CHLRE_01g040000v5 Uncharacterized protein in Chlamydomonas reinhardtii

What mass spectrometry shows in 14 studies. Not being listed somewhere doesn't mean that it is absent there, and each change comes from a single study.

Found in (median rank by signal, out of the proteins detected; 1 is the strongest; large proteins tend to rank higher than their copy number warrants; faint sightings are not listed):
* cultured cells	rank 300 of 2600 (11 studies, middle half 200 to 350)

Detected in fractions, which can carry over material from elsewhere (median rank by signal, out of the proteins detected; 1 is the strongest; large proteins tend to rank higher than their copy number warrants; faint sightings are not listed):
* cultured cells, nucleus	rank 32 of 460 (1 study)
* cultured cells, thylakoids	rank 280 of 2200 (1 study)
* cultured cells, membranes	rank 440 of 1800 (1 study)

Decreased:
* Chlamydomonas reinhardtii CC-4349 cells grown photoautotrophically; very low CO2 (24 h) vs high CO2, in wild type: 1.7-fold (n=6)